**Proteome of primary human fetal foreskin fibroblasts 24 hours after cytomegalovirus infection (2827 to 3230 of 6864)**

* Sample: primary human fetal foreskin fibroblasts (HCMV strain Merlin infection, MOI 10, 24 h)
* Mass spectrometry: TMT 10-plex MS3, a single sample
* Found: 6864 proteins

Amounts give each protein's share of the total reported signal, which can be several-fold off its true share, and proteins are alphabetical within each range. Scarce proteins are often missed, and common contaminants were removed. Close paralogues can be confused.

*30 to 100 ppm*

| gene | protein | organism |
| --- | --- | --- |
| AAMP | Angio-associated migratory cell protein | Homo sapiens |
| ABAT | 4-aminobutyrate aminotransferase, mitochondrial | Homo sapiens |
| ABLIM1 | Actin-binding LIM protein 1 | Homo sapiens |
| ACAA1 | 3-ketoacyl-CoA thiolase, peroxisomal | Homo sapiens |
| ACAD8 | Isobutyryl-CoA dehydrogenase, mitochondrial | Homo sapiens |
| ACADSB | Short/branched chain specific acyl-CoA dehydrogenase, mitochondrial | Homo sapiens |
| ACTR10 | Actin-related protein 10 | Homo sapiens |
| ADPRS | ADP-ribosylhydrolase ARH3 | Homo sapiens |
| AEBP1 | Adipocyte enhancer-binding protein 1 | Homo sapiens |
| AFF3 | AF4/FMR2 family member 3 | Homo sapiens |
| AGL | Glycogen debranching enzyme | Homo sapiens |
| AHCYL1 | S-adenosylhomocysteine hydrolase-like protein 1 | Homo sapiens |
| AK1 | Adenylate kinase isoenzyme 1 | Homo sapiens |
| ALDH1A1 | Aldehyde dehydrogenase 1A1 | Homo sapiens |
| AMOTL2 | Angiomotin-like protein 2 | Homo sapiens |
| AMPD2 | AMP deaminase 2 | Homo sapiens |
| ANTXR2 | Anthrax toxin receptor 2 | Homo sapiens |
| AP1S1 | AP-1 complex subunit sigma-1A | Homo sapiens |
| AP3B2 | AP-3 complex subunit beta-2 | Homo sapiens |
| APOOL | MICOS complex subunit MIC27 | Homo sapiens |
| ARHGAP17 | Rho GTPase-activating protein 17 | Homo sapiens |
| ARHGEF11 | Rho guanine nucleotide exchange factor 11 | Homo sapiens |
| ARHGEF7 | Rho guanine nucleotide exchange factor 7 | Homo sapiens |
| ARK2N | Protein ARK2N | Homo sapiens |
| ARRB2 | Beta-arrestin-2 | Homo sapiens |
| ARSA | Arylsulfatase A | Homo sapiens |
| ASCC2 | Activating signal cointegrator 1 complex subunit 2 | Homo sapiens |
| ASMTL | Probable bifunctional dTTP/UTP pyrophosphatase/methyltransferase protein | Homo sapiens |
| ATAD2 | ATPase family AAA domain-containing protein 2 | Homo sapiens |
| ATP6AP1 | V-type proton ATPase subunit S1 | Homo sapiens |
| ATP6V0A2 | V-type proton ATPase 116 kDa subunit a 2 | Homo sapiens |
| ATP9A | Probable phospholipid-transporting ATPase IIA | Homo sapiens |
| ATR | Serine/threonine-protein kinase ATR | Homo sapiens |
| BAG4 | BAG family molecular chaperone regulator 4 | Homo sapiens |
| BAIAP2 | BAR/IMD domain-containing adapter protein 2 | Homo sapiens |
| BAIAP2L1 | BAR/IMD domain-containing adapter protein 2-like 1 | Homo sapiens |
| BAP1 | Ubiquitin carboxyl-terminal hydrolase BAP1 | Homo sapiens |
| BAX | Apoptosis regulator BAX | Homo sapiens |
| BCKDHA | 2-oxoisovalerate dehydrogenase subunit alpha, mitochondrial | Homo sapiens |
| BRCC3 | Lys-63-specific deubiquitinase BRCC36 | Homo sapiens |
| BSG | Basigin | Homo sapiens |
| C19orf47 | Uncharacterized protein C19orf47 | Homo sapiens |
| C2orf49 | Ashwin | Homo sapiens |
| CALCOCO2 | Calcium-binding and coiled-coil domain-containing protein 2 | Homo sapiens |
| CAMSAP1 | Calmodulin-regulated spectrin-associated protein 1 | Homo sapiens |
| CAP2 | Adenylyl cyclase-associated protein 2 | Homo sapiens |
| CBFB | Core-binding factor subunit beta | Homo sapiens |
| CCDC93 | Coiled-coil domain-containing protein 93 | Homo sapiens |
| CCNK | Cyclin-K | Homo sapiens |
| CCNT1 | Cyclin-T1 | Homo sapiens |
| CD151 | CD151 antigen | Homo sapiens |
| CD276 | CD276 antigen | Homo sapiens |
| CD2BP2 | CD2 antigen cytoplasmic tail-binding protein 2 | Homo sapiens |
| CDKN2AIP | CDKN2A-interacting protein | Homo sapiens |
| CDYL | Chromodomain Y-like protein | Homo sapiens |
| CENPB | Major centromere autoantigen B | Homo sapiens |
| CEP131 | Centrosomal protein of 131 kDa | Homo sapiens |
| CEP350 | Centrosome-associated protein 350 | Homo sapiens |
| CERT1 | Ceramide transfer protein | Homo sapiens |
| CGAS | Cyclic GMP-AMP synthase | Homo sapiens |
| CHLSN | Protein cholesin | Homo sapiens |
| CHTOP | Chromatin target of PRMT1 protein | Homo sapiens |
| CISD2 | CDGSH iron-sulfur domain-containing protein 2 | Homo sapiens |
| CLPP | ATP-dependent Clp protease proteolytic subunit, mitochondrial | Homo sapiens |
| CLPTM1 | Putative lipid scramblase CLPTM1 | Homo sapiens |
| CLU | Clusterin | Homo sapiens |
| CNOT4 | CCR4-NOT transcription complex subunit 4 | Homo sapiens |
| CNPY3 | Protein canopy homolog 3 | Homo sapiens |
| COIL | Coilin | Homo sapiens |
| COMMD3 | COMM domain-containing protein 3 | Homo sapiens |
| COX7C | Cytochrome c oxidase subunit 7C, mitochondrial | Homo sapiens |
| CPQ | Carboxypeptidase Q | Homo sapiens |
| CRELD1 | Protein disulfide isomerase CRELD1 | Homo sapiens |
| CRKL | Crk-like protein | Homo sapiens |
| CSRP1 | Cysteine and glycine-rich protein 1 | Homo sapiens |
| CTDSPL2 | CTD small phosphatase-like protein 2 | Homo sapiens |
| CTIF | CBP80/20-dependent translation initiation factor | Homo sapiens |
| CTSK | Cathepsin K | Homo sapiens |
| DAG1 | Dystroglycan 1 | Homo sapiens |
| DAPK3 | Death-associated protein kinase 3 | Homo sapiens |
| DAZAP1 | DAZ-associated protein 1 | Homo sapiens |
| DBI | Acyl-CoA-binding protein | Homo sapiens |
| DCAF7 | DDB1- and CUL4-associated factor 7 | Homo sapiens |
| DCAKD | Dephospho-CoA kinase domain-containing protein | Homo sapiens |
| DCTN4 | Dynactin subunit 4 | Homo sapiens |
| DDAH2 | Putative hydrolase DDAH2 | Homo sapiens |
| DDT | D-dopachrome decarboxylase | Homo sapiens |
| DDX3Y | ATP-dependent RNA helicase DDX3Y | Homo sapiens |
| DERA | Deoxyribose-phosphate aldolase | Homo sapiens |
| DFFA | DNA fragmentation factor subunit alpha | Homo sapiens |
| DHCR7 | 7-dehydrocholesterol reductase | Homo sapiens |
| DIP2B | Disco-interacting protein 2 homolog B | Homo sapiens |
| DNAJB9 | DnaJ homolog subfamily B member 9 | Homo sapiens |
| DNAJC15 | DnaJ homolog subfamily C member 15 | Homo sapiens |
| DNAJC9 | DnaJ homolog subfamily C member 9 | Homo sapiens |
| DNM1 | Dynamin-1 | Homo sapiens |
| DNTTIP1 | Deoxynucleotidyltransferase terminal-interacting protein 1 | Homo sapiens |
| DPF2 | Zinc finger protein ubi-d4 | Homo sapiens |
| DYNLL2 | Dynein light chain 2, cytoplasmic | Homo sapiens |
| ECI1 | Enoyl-CoA delta isomerase 1, mitochondrial | Homo sapiens |
| ECM1 | Extracellular matrix protein 1 | Homo sapiens |
| EEF1E1 | Eukaryotic translation elongation factor 1 epsilon-1 | Homo sapiens |
| EHBP1 | EH domain-binding protein 1 | Homo sapiens |
| EHD3 | EH domain-containing protein 3 | Homo sapiens |
| EIF1B | Eukaryotic translation initiation factor 1b | Homo sapiens |
| EIF2AK3 | Eukaryotic translation initiation factor 2-alpha kinase 3 | Homo sapiens |
| EIF2B2 | Translation initiation factor eIF2B subunit beta | Homo sapiens |
| ELL | RNA polymerase II elongation factor ELL | Homo sapiens |
| ELMO2 | Engulfment and cell motility protein 2 | Homo sapiens |
| EMSY | BRCA2-interacting transcriptional repressor EMSY | Homo sapiens |
| ENO3 | Beta-enolase | Homo sapiens |
| ERCC4 | DNA repair endonuclease XPF | Homo sapiens |
| ERCC5 | DNA excision repair protein ERCC-5 | Homo sapiens |
| ERGIC1 | Endoplasmic reticulum-Golgi intermediate compartment protein 1 | Homo sapiens |
| ERGIC2 | Endoplasmic reticulum-Golgi intermediate compartment protein 2 | Homo sapiens |
| EXOC7 | Exocyst complex component 7 | Homo sapiens |
| EXOSC7 | Exosome complex component RRP42 | Homo sapiens |
| EXOSC9 | Exosome complex component RRP45 | Homo sapiens |
| FBH1 | F-box DNA helicase 1 | Homo sapiens |
| FBXO22 | F-box only protein 22 | Homo sapiens |
| FILIP1L | Filamin A-interacting protein 1-like | Homo sapiens |
| FIS1 | Mitochondrial fission 1 protein | Homo sapiens |
| FLT1 | Vascular endothelial growth factor receptor 1 | Homo sapiens |
| FNTA | Protein farnesyltransferase/geranylgeranyltransferase type-1 subunit alpha | Homo sapiens |
| FOXK1 | Forkhead box protein K1 | Homo sapiens |
| FTL | Ferritin light chain | Homo sapiens |
| FYN | Tyrosine-protein kinase Fyn | Homo sapiens |
| GATAD2B | Transcriptional repressor p66-beta | Homo sapiens |
| GCFC2 | Intron Large complex component GCFC2 | Homo sapiens |
| GHITM | Growth hormone-inducible transmembrane protein | Homo sapiens |
| GIT1 | ARF GTPase-activating protein GIT1 | Homo sapiens |
| GMPR2 | GMP reductase 2 | Homo sapiens |
| GNE | Bifunctional UDP-N-acetylglucosamine 2-epimerase/N-acetylmannosamine kinase | Homo sapiens |
| GNL3L | Guanine nucleotide-binding protein-like 3-like protein | Homo sapiens |
| GOLM1 | Golgi membrane protein 1 | Homo sapiens |
| GOLPH3L | Golgi phosphoprotein 3-like | Homo sapiens |
| GOT1 | Aspartate aminotransferase, cytoplasmic | Homo sapiens |
| GSTM2 | Glutathione S-transferase Mu 2 | Homo sapiens |
| GTF3C2 | General transcription factor 3C polypeptide 2 | Homo sapiens |
| GTF3C3 | General transcription factor 3C polypeptide 3 | Homo sapiens |
| GTPBP10 | GTP-binding protein 10 | Homo sapiens |
| GUSB | Beta-glucuronidase | Homo sapiens |
| GXYLT1 | Glucoside xylosyltransferase 1 | Homo sapiens |
| GYS1 | Glycogen [starch] synthase, muscle | Homo sapiens |
| H1-1 | Histone H1.1 | Homo sapiens |
| H1-2 | Histone H1.2 | Homo sapiens |
| HARS2 | Histidine--tRNA ligase, mitochondrial | Homo sapiens |
| HLA-B | HLA class I histocompatibility antigen, B alpha chain | Homo sapiens |
| HMGCL | Hydroxymethylglutaryl-CoA lyase, mitochondrial | Homo sapiens |
| HMMR | Hyaluronan mediated motility receptor | Homo sapiens |
| HOOK3 | Protein Hook homolog 3 | Homo sapiens |
| IDH3G | Isocitrate dehydrogenase [NAD] subunit gamma, mitochondrial | Homo sapiens |
| IDUA | Alpha-L-iduronidase | Homo sapiens |
| IL6ST | Interleukin-6 receptor subunit beta | Homo sapiens |
| IMPA1 | Inositol monophosphatase 1 | Homo sapiens |
| IMPDH1 | Inosine-5'-monophosphate dehydrogenase 1 | Homo sapiens |
| INPP5A | Inositol polyphosphate-5-phosphatase A | Homo sapiens |
| INSR | Insulin receptor | Homo sapiens |
| INTS11 | Integrator complex subunit 11 | Homo sapiens |
| INTS12 | Integrator complex subunit 12 | Homo sapiens |
| IRF2BP1 | Interferon regulatory factor 2-binding protein 1 | Homo sapiens |
| ITPA | Inosine triphosphate pyrophosphatase | Homo sapiens |
| JMJD6 | Bifunctional arginine demethylase and lysyl-hydroxylase JMJD6 | Homo sapiens |
| KIAA1217 | Sickle tail protein homolog | Homo sapiens |
| KIF4A | Chromosome-associated kinesin KIF4A | Homo sapiens |
| KNOP1 | Lysine-rich nucleolar protein 1 | Homo sapiens |
| KRI1 | Protein KRI1 homolog | Homo sapiens |
| LCLAT1 | Lysocardiolipin acyltransferase 1 | Homo sapiens |
| LENG8 | Leukocyte receptor cluster member 8 | Homo sapiens |
| LPCAT1 | Lysophosphatidylcholine acyltransferase 1 | Homo sapiens |
| LRCH2 | Leucine-rich repeat and calponin homology domain-containing protein 2 | Homo sapiens |
| LSM2 | U6 snRNA-associated Sm-like protein LSm2 | Homo sapiens |
| M6PR | Cation-dependent mannose-6-phosphate receptor | Homo sapiens |
| MAFF | Transcription factor MafF | Homo sapiens |
| MAK16 | Protein MAK16 homolog | Homo sapiens |
| MAP1LC3B | Microtubule-associated protein 1 light chain 3 beta | Homo sapiens |
| MAP4K4 | Mitogen-activated protein kinase kinase kinase kinase 4 | Homo sapiens |
| MAPK3 | Mitogen-activated protein kinase 3 | Homo sapiens |
| MAPRE2 | Microtubule-associated protein RP/EB family member 2 | Homo sapiens |
| MAPRE3 | Microtubule-associated protein RP/EB family member 3 | Homo sapiens |
| MARK2 | Serine/threonine-protein kinase MARK2 | Homo sapiens |
| MAT2B | Methionine adenosyltransferase 2 subunit beta | Homo sapiens |
| MBD3 | Methyl-CpG-binding domain protein 3 | Homo sapiens |
| MCEE | Methylmalonyl-CoA epimerase, mitochondrial | Homo sapiens |
| MCU | Calcium uniporter protein, mitochondrial | Homo sapiens |
| ME3 | NADP-dependent malic enzyme, mitochondrial | Homo sapiens |
| MECR | Enoyl-[acyl-carrier-protein] reductase, mitochondrial | Homo sapiens |
| MED17 | Mediator of RNA polymerase II transcription subunit 17 | Homo sapiens |
| MED23 | Mediator of RNA polymerase II transcription subunit 23 | Homo sapiens |
| MED29 | Mediator of RNA polymerase II transcription subunit 29 | Homo sapiens |
| MED6 | Mediator of RNA polymerase II transcription subunit 6 | Homo sapiens |
| MEF2D | Myocyte-specific enhancer factor 2D | Homo sapiens |
| MET | Hepatocyte growth factor receptor | Homo sapiens |
| METTL16 | RNA N(6)-adenosine-methyltransferase METTL16 | Homo sapiens |
| MGARP | Protein MGARP | Homo sapiens |
| MGAT1 | Alpha-1,3-mannosyl-glycoprotein 2-beta-N-acetylglucosaminyltransferase | Homo sapiens |
| MICAL2 | [F-actin]-monooxygenase MICAL2 | Homo sapiens |
| MICALL1 | MICAL-like protein 1 | Homo sapiens |
| MMP2 | 72 kDa type IV collagenase | Homo sapiens |
| MORF4L1 | Mortality factor 4-like protein 1 | Homo sapiens |
| MRPL10 | Large ribosomal subunit protein uL10m | Homo sapiens |
| MRPL14 | Large ribosomal subunit protein uL14m | Homo sapiens |
| MRPL22 | Large ribosomal subunit protein uL22m | Homo sapiens |
| MRPL33 | Large ribosomal subunit protein bL33m | Homo sapiens |
| MRPL38 | Large ribosomal subunit protein mL38 | Homo sapiens |
| MRPS2 | Small ribosomal subunit protein uS2m | Homo sapiens |
| MRPS34 | Small ribosomal subunit protein mS34 | Homo sapiens |
| MSI2 | RNA-binding protein Musashi homolog 2 | Homo sapiens |
| MTCL1 | Microtubule cross-linking factor 1 | Homo sapiens |
| MTIF2 | Translation initiation factor IF-2, mitochondrial | Homo sapiens |
| MTX3 | Metaxin-3 | Homo sapiens |
| MYEF2 | Myelin expression factor 2 | Homo sapiens |
| NAA25 | N-alpha-acetyltransferase 25, NatB auxiliary subunit | Homo sapiens |
| NAE1 | NEDD8-activating enzyme E1 regulatory subunit | Homo sapiens |
| NCSTN | Nicastrin | Homo sapiens |
| NDUFA8 | NADH dehydrogenase [ubiquinone] 1 alpha subcomplex subunit 8 | Homo sapiens |
| NDUFAF1 | Complex I intermediate-associated protein 30, mitochondrial | Homo sapiens |
| NDUFAF7 | Protein arginine methyltransferase NDUFAF7, mitochondrial | Homo sapiens |
| NDUFB11 | NADH dehydrogenase [ubiquinone] 1 beta subcomplex subunit 11, mitochondrial | Homo sapiens |
| NDUFB4 | NADH dehydrogenase [ubiquinone] 1 beta subcomplex subunit 4 | Homo sapiens |
| NDUFB5 | NADH dehydrogenase [ubiquinone] 1 beta subcomplex subunit 5, mitochondrial | Homo sapiens |
| NELFA | Negative elongation factor A | Homo sapiens |
| NFU1 | NFU1 iron-sulfur cluster scaffold homolog, mitochondrial | Homo sapiens |
| NHP2 | H/ACA ribonucleoprotein complex subunit 2 | Homo sapiens |
| NIF3L1 | NIF3-like protein 1 | Homo sapiens |
| NOL9 | Polynucleotide 5'-hydroxyl-kinase NOL9 | Homo sapiens |
| NOP9 | Nucleolar protein 9 | Homo sapiens |
| NPTN | Neuroplastin | Homo sapiens |
| NRDE2 | Nuclear exosome regulator NRDE2 | Homo sapiens |
| NSMCE3 | Non-structural maintenance of chromosomes element 3 homolog | Homo sapiens |
| NT5DC2 | 5'-nucleotidase domain-containing protein 2 | Homo sapiens |
| NTPCR | Cancer-related nucleoside-triphosphatase | Homo sapiens |
| NUP35 | Nucleoporin NUP35 | Homo sapiens |
| NUP42 | Nucleoporin NUP42 | Homo sapiens |
| NUP43 | Nucleoporin Nup43 | Homo sapiens |
| NUP62 | Nuclear pore glycoprotein p62 | Homo sapiens |
| NUP85 | Nuclear pore complex protein Nup85 | Homo sapiens |
| OXSR1 | Serine/threonine-protein kinase OSR1 | Homo sapiens |
| PAXBP1 | PAX3- and PAX7-binding protein 1 | Homo sapiens |
| PCBP4 | Poly(rC)-binding protein 4 | Homo sapiens |
| PCCB | Propionyl-CoA carboxylase beta chain, mitochondrial | Homo sapiens |
| PEBP1 | Phosphatidylethanolamine-binding protein 1 | Homo sapiens |
| PEPD | Xaa-Pro dipeptidase | Homo sapiens |
| PFDN6 | Prefoldin subunit 6 | Homo sapiens |
| PHF21A | PHD finger protein 21A | Homo sapiens |
| PIK3R4 | Phosphoinositide 3-kinase regulatory subunit 4 | Homo sapiens |
| PKD2 | Polycystin-2 | Homo sapiens |
| PKN2 | Serine/threonine-protein kinase N2 | Homo sapiens |
| PLCG1 | 1-phosphatidylinositol 4,5-bisphosphate phosphodiesterase gamma-1 | Homo sapiens |
| PLK1 | Serine/threonine-protein kinase PLK1 | Homo sapiens |
| PNPLA6 | Patatin-like phospholipase domain-containing protein 6 | Homo sapiens |
| POGLUT2 | Protein O-glucosyltransferase 2 | Homo sapiens |
| POLB | DNA polymerase beta | Homo sapiens |
| POLR1C | DNA-directed RNA polymerases I and III subunit RPAC1 | Homo sapiens |
| POLR1F | DNA-directed RNA polymerase I subunit RPA43 | Homo sapiens |
| POLR2L | DNA-directed RNA polymerases I, II, and III subunit RPABC5 | Homo sapiens |
| POMGNT1 | Protein O-linked-mannose beta-1,2-N-acetylglucosaminyltransferase 1 | Homo sapiens |
| POP4 | Ribonuclease P protein subunit p29 | Homo sapiens |
| PPHLN1 | Periphilin-1 | Homo sapiens |
| PPID | Peptidyl-prolyl cis-trans isomerase D | Homo sapiens |
| PPP2CB | Serine/threonine-protein phosphatase 2A catalytic subunit beta isoform | Homo sapiens |
| PPP3R1 | Calcineurin subunit B type 1 | Homo sapiens |
| PPP4C | Serine/threonine-protein phosphatase 4 catalytic subunit | Homo sapiens |
| PRIM1 | DNA primase small subunit | Homo sapiens |
| PRPF18 | Pre-mRNA-splicing factor 18 | Homo sapiens |
| PRPF38A | Pre-mRNA-splicing factor 38A | Homo sapiens |
| PRPF38B | Pre-mRNA-splicing factor 38B | Homo sapiens |
| PSMB10 | Proteasome subunit beta type-10 | Homo sapiens |
| PSMB4 | Proteasome subunit beta type-4 | Homo sapiens |
| PTCD1 | Pentatricopeptide repeat-containing protein 1, mitochondrial | Homo sapiens |
| PTGFRN | Prostaglandin F2 receptor negative regulator | Homo sapiens |
| PTP4A1 | Protein tyrosine phosphatase type IVA 1 | Homo sapiens |
| PTPN2 | Tyrosine-protein phosphatase non-receptor type 2 | Homo sapiens |
| QRICH1 | Transcriptional regulator QRICH1 | Homo sapiens |
| QRSL1 | Glutamyl-tRNA(Gln) amidotransferase subunit A, mitochondrial | Homo sapiens |
| RAB4B | Ras-related protein Rab-4B | Homo sapiens |
| RANBP9 | Ran-binding protein 9 | Homo sapiens |
| RAPH1 | Ras-associated and pleckstrin homology domains-containing protein 1 | Homo sapiens |
| RBL1 | Retinoblastoma-like protein 1 | Homo sapiens |
| RBMS1 | RNA-binding motif, single-stranded-interacting protein 1 | Homo sapiens |
| RBMS2 | RNA-binding motif, single-stranded-interacting protein 2 | Homo sapiens |
| RBMXL3 | RNA-binding motif protein, X-linked-like-3 | Homo sapiens |
| REPS1 | RalBP1-associated Eps domain-containing protein 1 | Homo sapiens |
| RGPD5 | RANBP2-like and GRIP domain-containing protein 5/6 | Homo sapiens |
| RHOA | Transforming protein RhoA | Homo sapiens |
| RHOT2 | Mitochondrial Rho GTPase 2 | Homo sapiens |
| RMDN1 | Regulator of microtubule dynamics protein 1 | Homo sapiens |
| RNASET2 | Ribonuclease T2 | Homo sapiens |
| RND3 | Rho-related GTP-binding protein RhoE | Homo sapiens |
| RNF149 | E3 ubiquitin-protein ligase RNF149 | Homo sapiens |
| RP9 | Retinitis pigmentosa 9 protein | Homo sapiens |
| RPS15 | Small ribosomal subunit protein uS19 | Homo sapiens |
| RPS28 | Small ribosomal subunit protein eS28 | Homo sapiens |
| RPS6KA1 | Ribosomal protein S6 kinase alpha-1 | Homo sapiens |
| RRM2 | Ribonucleoside-diphosphate reductase subunit M2 | Homo sapiens |
| RRP7A | Ribosomal RNA-processing protein 7 homolog A | Homo sapiens |
| RSBN1L | Lysine-specific demethylase RSBN1L | Homo sapiens |
| RUFY2 | RUN and FYVE domain-containing protein 2 | Homo sapiens |
| SARS1 | Serine--tRNA ligase, cytoplasmic | Homo sapiens |
| SBF1 | Myotubularin-related protein 5 | Homo sapiens |
| SCAMP1 | Secretory carrier-associated membrane protein 1 | Homo sapiens |
| SCYL2 | SCY1-like protein 2 | Homo sapiens |
| SDE2 | Splicing regulator SDE2 | Homo sapiens |
| SEC62 | Translocation protein SEC62 | Homo sapiens |
| SELENBP1 | Methanethiol oxidase | Homo sapiens |
| SETD3 | Actin-histidine N-methyltransferase | Homo sapiens |
| SETDB1 | Histone-lysine N-methyltransferase SETDB1 | Homo sapiens |
| SF3B4 | Splicing factor 3B subunit 4 | Homo sapiens |
| SF3B5 | Splicing factor 3B subunit 5 | Homo sapiens |
| SGTA | Small glutamine-rich tetratricopeptide repeat-containing protein alpha | Homo sapiens |
| SH3PXD2A | SH3 and PX domain-containing protein 2A | Homo sapiens |
| SIRPA | Tyrosine-protein phosphatase non-receptor type substrate 1 | Homo sapiens |
| SLC30A1 | Proton-coupled zinc antiporter SLC30A1 | Homo sapiens |
| SLC35B2 | Adenosine 3'-phospho 5'-phosphosulfate transporter 1 | Homo sapiens |
| SLC44A1 | Choline transporter-like protein 1 | Homo sapiens |
| SLC4A2 | Anion exchange protein 2 | Homo sapiens |
| SMC5 | Structural maintenance of chromosomes protein 5 | Homo sapiens |
| SMC6 | Structural maintenance of chromosomes protein 6 | Homo sapiens |
| SNRPC | U1 small nuclear ribonucleoprotein C | Homo sapiens |
| SNU13 | NHP2-like protein 1 | Homo sapiens |
| SNX27 | Sorting nexin-27 | Homo sapiens |
| SNX4 | Sorting nexin-4 | Homo sapiens |
| SRSF8 | Serine/arginine-rich splicing factor 8 | Homo sapiens |
| STIM2 | Stromal interaction molecule 2 | Homo sapiens |
| STK10 | Serine/threonine-protein kinase 10 | Homo sapiens |
| STK24 | Serine/threonine-protein kinase 24 | Homo sapiens |
| STMN1 | Stathmin | Homo sapiens |
| STOM | Stomatin | Homo sapiens |
| STRBP | Spermatid perinuclear RNA-binding protein | Homo sapiens |
| STUB1 | E3 ubiquitin-protein ligase CHIP | Homo sapiens |
| STX4 | Syntaxin-4 | Homo sapiens |
| STXBP2 | Syntaxin-binding protein 2 | Homo sapiens |
| SUMF2 | Inactive C-alpha-formylglycine-generating enzyme 2 | Homo sapiens |
| SYF2 | Pre-mRNA-splicing factor SYF2 | Homo sapiens |
| TACC2 | Transforming acidic coiled-coil-containing protein 2 | Homo sapiens |
| TAF4 | Transcription initiation factor TFIID subunit 4 | Homo sapiens |
| TAMM41 | Phosphatidate cytidylyltransferase, mitochondrial | Homo sapiens |
| TARS2 | Threonine--tRNA ligase, mitochondrial | Homo sapiens |
| TBC1D5 | TBC1 domain family member 5 | Homo sapiens |
| TBCA | Tubulin-specific chaperone A | Homo sapiens |
| TDP1 | Tyrosyl-DNA phosphodiesterase 1 | Homo sapiens |
| TECR | Very-long-chain enoyl-CoA reductase | Homo sapiens |
| TERF2 | Telomeric repeat-binding factor 2 | Homo sapiens |
| TEX264 | Testis-expressed protein 264 | Homo sapiens |
| TGFB1 | Transforming growth factor beta-1 proprotein | Homo sapiens |
| THOC7 | THO complex subunit 7 | Homo sapiens |
| TIGAR | Fructose-2,6-bisphosphatase TIGAR | Homo sapiens |
| TIMM23B | Mitochondrial import inner membrane translocase subunit Tim23B | Homo sapiens |
| TIMM50 | Mitochondrial import inner membrane translocase subunit TIM50 | Homo sapiens |
| TIMM8A | Mitochondrial import inner membrane translocase subunit Tim8 A | Homo sapiens |
| TIMP3 | Metalloproteinase inhibitor 3 | Homo sapiens |
| TMEM11 | Transmembrane protein 11, mitochondrial | Homo sapiens |
| TMEM209 | Transmembrane protein 209 | Homo sapiens |
| TMOD1 | Tropomodulin-1 | Homo sapiens |
| TOLLIP | Toll-interacting protein | Homo sapiens |
| TP53I3 | Quinone oxidoreductase PIG3 | Homo sapiens |
| TRAPPC11 | Trafficking protein particle complex subunit 11 | Homo sapiens |
| TRAPPC12 | Trafficking protein particle complex subunit 12 | Homo sapiens |
| TRAPPC6B | Trafficking protein particle complex subunit 6B | Homo sapiens |
| TRIM3 | Tripartite motif-containing protein 3 | Homo sapiens |
| TRIO | Triple functional domain protein | Homo sapiens |
| TRUB1 | Pseudouridylate synthase TRUB1 | Homo sapiens |
| TTC19 | Tetratricopeptide repeat protein 19, mitochondrial | Homo sapiens |
| TTC7B | Tetratricopeptide repeat protein 7B | Homo sapiens |
| TUBA4A | Tubulin alpha-4A chain | Homo sapiens |
| TUBB1 | Tubulin beta-1 chain | Homo sapiens |
| TYW1 | S-adenosyl-L-methionine-dependent tRNA 4-demethylwyosine synthase TYW1 | Homo sapiens |
| UBAP2 | Ubiquitin-associated protein 2 | Homo sapiens |
| UBE2K | Ubiquitin-conjugating enzyme E2 K | Homo sapiens |
| UBE2L3 | Ubiquitin-conjugating enzyme E2 L3 | Homo sapiens |
| UBE2O | (E3-independent) E2 ubiquitin-conjugating enzyme | Homo sapiens |
| UBE2R2 | Ubiquitin-conjugating enzyme E2 R2 | Homo sapiens |
| UBE3A | Ubiquitin-protein ligase E3A | Homo sapiens |
| UBR1 | E3 ubiquitin-protein ligase UBR1 | Homo sapiens |
| UBR3 | E3 ubiquitin-protein ligase UBR3 | Homo sapiens |
| UCK1 | Uridine-cytidine kinase 1 | Homo sapiens |
| UEVLD | Ubiquitin-conjugating enzyme E2 variant 3 | Homo sapiens |
| UFSP2 | Ufm1-specific protease 2 | Homo sapiens |
| UL150A | Uncharacterized protein UL150A | Human cytomegalovirus |
| US23 | Protein US23 | Human cytomegalovirus |
| US24 | Tegument protein US24 | Human cytomegalovirus |
| USP19 | Ubiquitin carboxyl-terminal hydrolase 19 | Homo sapiens |
| USP3 | Ubiquitin carboxyl-terminal hydrolase 3 | Homo sapiens |
| USP47 | Ubiquitin carboxyl-terminal hydrolase 47 | Homo sapiens |
| UTP3 | Something about silencing protein 10 | Homo sapiens |
| VAV1 | Proto-oncogene vav | Homo sapiens |
| VCPIP1 | Deubiquitinating protein VCPIP1 | Homo sapiens |
| VPS35L | VPS35 endosomal protein-sorting factor-like | Homo sapiens |
| VPS37A | Vacuolar protein sorting-associated protein 37A | Homo sapiens |
| VRK2 | Serine/threonine-protein kinase VRK2 | Homo sapiens |
| WBP4 | WW domain-binding protein 4 | Homo sapiens |
| WDR47 | WD repeat-containing protein 47 | Homo sapiens |
| WDR74 | WD repeat-containing protein 74 | Homo sapiens |
| XPO7 | Exportin-7 | Homo sapiens |
| YES1 | Tyrosine-protein kinase Yes | Homo sapiens |
| YTHDF2 | YTH domain-containing family protein 2 | Homo sapiens |
| YWHAQ | 14-3-3 protein theta | Homo sapiens |
| ZC3HC1 | Zinc finger C3HC-type protein 1 | Homo sapiens |
| ZFAND5 | AN1-type zinc finger protein 5 | Homo sapiens |
| ZMIZ1 | Zinc finger MIZ domain-containing protein 1 | Homo sapiens |
| ZMYM3 | Zinc finger MYM-type protein 3 | Homo sapiens |
| ZNF148 | Zinc finger protein 148 | Homo sapiens |
| ZNF512B | Zinc finger protein 512B | Homo sapiens |
| ZNHIT6 | Box C/D snoRNA protein 1 | Homo sapiens |